## SPCS3 – Signal peptidase complex subunit 3 in Equus caballus [F7DUZ6]

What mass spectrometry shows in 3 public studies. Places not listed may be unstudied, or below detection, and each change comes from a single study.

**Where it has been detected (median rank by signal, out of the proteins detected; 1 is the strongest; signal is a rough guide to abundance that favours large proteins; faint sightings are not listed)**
• superficial digital flexor tendon: no. 860 of 4600 (1 study)
• deep digital flexor tendon: no. 920 of 3900 (1 study)
• common digital extensor tendon: no. 960 of 3800 (1 study)
• articular cartilage: no. 1700 of 3000 (1 study)
• left ventricle: no. 2700 of 4500 (1 study)
• right ventricle: no. 3100 of 4600 (1 study)
• right atrium: no. 3200 of 4800 (1 study)